== Homo sapiens SPARC-related modular calcium-binding protein 2 (SMOC2) ==

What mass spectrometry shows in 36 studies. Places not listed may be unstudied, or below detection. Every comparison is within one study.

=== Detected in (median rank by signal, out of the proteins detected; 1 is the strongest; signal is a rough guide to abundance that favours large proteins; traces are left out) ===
- NP/inner annulus fibrosus  rank 110 of 990 (1 study)
- inner annulus fibrosus  rank 120 of 970 (1 study)
- nucleus pulposus  rank 120 of 830 (1 study)
- outer annulus fibrosus  rank 180 of 1500 (1 study)
- articular cartilage  rank 140 of 630 (3 studies, 130 to 160)
- cartilage  rank 150 of 620 (1 study)
- colon organoids  rank 1000 of 7500 (1 study)
- intervertebral disc  rank 440 of 1400 (1 study)
- retinal pigment epithelium  rank 1000 of 7100 (1 study)
- thoracic aorta  rank 1100 of 6800 (1 study)
- carotid atherosclerotic plaque  rank 1100 of 4400 (1 study)
- infrarenal aorta  rank 830 of 2300 (1 study)
- seminal plasma  rank 540 of 780 (1 study)
- semen  rank 840 of 1800 (1 study)
- iPSC-derived astrocytes (Homo sapiens with JC polyomavirus)  rank 2000 of 7600 (1 study)
- sperm  rank 2100 of 6800 (2 studies, 1400 to 2800)
- articular chondrocytes  rank 2400 of 7200 (1 study)
- pheochromocytoma cells  rank 1700 of 3600 (1 study)
- femoral artery  rank 1700 of 3600 (1 study)
- midbrain organoids  rank 2700 of 6300 (1 study)
- LS174T cells  rank 2900 of 6000 (1 study)
- SW620 cells  rank 3900 of 7200 (1 study)
- interventricular septum  rank 3500 of 5400 (1 study)
- colorectal cancer organoids  rank 4000 of 6400 (1 study)
- cerebral organoids  rank 4600 of 7800 (1 study)
- Ishikawa cells  rank 4500 of 6800 (1 study)

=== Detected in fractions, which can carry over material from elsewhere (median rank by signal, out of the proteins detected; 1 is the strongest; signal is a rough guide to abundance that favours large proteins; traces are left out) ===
- colorectal cancer organoids, culture medium  rank 55 of 3700 (1 study)
- aorta, heparin cation exchange peak  rank 470 of 1900 (1 study)
- iPSC-derived astrocytes, extracellular vesicles  rank 760 of 3600 (1 study)
- KM12L4a cells, culture medium  rank 780 of 2700 (1 study)

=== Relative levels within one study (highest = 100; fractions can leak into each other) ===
- fractions of aorta: heparin cation exchange peak 100, whole extract 35, anion exchange late peak 9

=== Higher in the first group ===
- non-peripartum cardiomyopathy vs healthy donors — left ventricular myocardium of adult women — 2.6x (n=4)
- doxycycline-induced EWSR1-FLI1 knockdown vs untreated — human SK-ES-1 Ewing sarcoma cells with doxycycline-inducible EWSR1-FLI1 shRNA — 1.9x (n=3)
- 1 nM R1881 for 14 h vs DMSO — human VCaP prostate cancer cells after 2 days in hormone-deprived medium — 2.7x (n=3)
- 1 nM R1881 for 28 h vs DMSO — human VCaP prostate cancer cells after 2 days in hormone-deprived medium — 3.6x (n=3)
- reconditioning with whole blood vs decellularized — tissue-engineered human veins — 1.4x (n=15)

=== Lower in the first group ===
- differentiated cells vs stem cells — differentiated epithelial cells of human colon organoids grown in vitro vs stem cells of human colon organoids grown in vitro — 3.3x (n=3)
- goblet cells vs stem cells — goblet cells of human colon organoids grown in vitro vs stem cells of human colon organoids grown in vitro — 1.5x (n=3)
- aneurysm tissue without thrombus vs control aorta — infrarenal abdominal aorta tissue from human adults — 7x (n=5)
- apical-out suspension culture vs Matrigel culture, both in differentiation medium for 6 days — human jejunal enteroids derived from adult stem cells — quantified only in Matrigel enteroids (n=4)
- 12 h after enzymatic dissociation vs undissociated monolayer — human induced pluripotent stem cell-derived retinal pigment epithelium monolayers — 4x (n=3)
- 48 h after enzymatic dissociation vs undissociated monolayer — human induced pluripotent stem cell-derived retinal pigment epithelium monolayers — 4.1x (n=3)
- acidic pH 6.4 vs pH 7.4, both in hypoxia — human SW1222 colorectal cancer cells — 2x (n=3)

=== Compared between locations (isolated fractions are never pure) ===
- anion exchange early peak vs protein extract — guanidine-HCl extracts of thoracic aortic aneurysm tissue from patients — 4.2x lower (n=3)
- exomeres vs extracellular vesicle pellet, 2D culture — conditioned medium of human DiFi colorectal cancer cells — quantified only in Exomere 2D (n=3)
- subacromial bursa vs supraspinatus tendon — Homo sapiens — 3.4x lower (n=7)